**Vitis vinifera Dynamin-related protein 1E (VIT_15s0021g00480)**

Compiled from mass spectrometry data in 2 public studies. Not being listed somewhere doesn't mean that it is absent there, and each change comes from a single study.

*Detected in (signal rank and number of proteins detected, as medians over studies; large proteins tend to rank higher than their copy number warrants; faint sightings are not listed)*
berry mesocarp — no. 540 of 1400 (1 study)
leaf petiole (Vitis vinifera with Grapevine red blotch virus) — no. 970 of 4000 (1 study)
leaf petiole — no. 1200 of 3900 (1 study)
young leaf (Vitis vinifera with Grapevine red blotch virus) — no. 1000 of 2400 (1 study)
young leaf — no. 1100 of 2400 (1 study)
leaf (Vitis vinifera with Grapevine red blotch virus) — no. 1500 of 3000 (1 study)
leaf — no. 1500 of 2900 (1 study)

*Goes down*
veraison vs pre-veraison [berry mesocarp of Niagara Rosada grapevine]: 3× (n=3)
post-veraison vs pre-veraison [berry mesocarp of Niagara Rosada grapevine]: 3.5× (n=3)